SPAC2E1P3.01 Zinc-type alcohol dehydrogenase-like protein C2E1P3.01, Schizosaccharomyces pombe

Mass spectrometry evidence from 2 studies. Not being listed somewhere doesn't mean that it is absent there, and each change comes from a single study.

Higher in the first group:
• phosphate-free medium for 4 h vs before starvation — Schizosaccharomyces pombe whole-cell lysates — 2.3-fold
• phosphate-free medium for 8 h vs before starvation — Schizosaccharomyces pombe whole-cell lysates — 3.7-fold
• phosphate-free medium for 12 h vs before starvation — Schizosaccharomyces pombe whole-cell lysates — 4.3-fold
• phosphate-free medium for 24 h vs before starvation — Schizosaccharomyces pombe whole-cell lysates — 5.8-fold
• phosphate starvation for 12 h vs phosphate-replete medium — culture medium of Schizosaccharomyces pombe cells grown in defined synthetic medium for 12 h — 9.3-fold (n=3)